## I79_013187 (ABC-type antigen peptide transporter) in Cricetulus griseus

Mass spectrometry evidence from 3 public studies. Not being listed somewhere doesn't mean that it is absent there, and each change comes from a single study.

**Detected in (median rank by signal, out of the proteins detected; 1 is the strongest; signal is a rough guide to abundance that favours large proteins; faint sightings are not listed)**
CHO-K1GS cells	#820 of 4700 (1 study)
CHO-K1 cells	#2700 of 5500 (1 study)

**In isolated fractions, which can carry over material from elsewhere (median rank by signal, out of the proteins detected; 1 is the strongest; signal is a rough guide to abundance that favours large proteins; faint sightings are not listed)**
CHO cells, subcellular fractions pooled	#1000 of 4600 (1 study)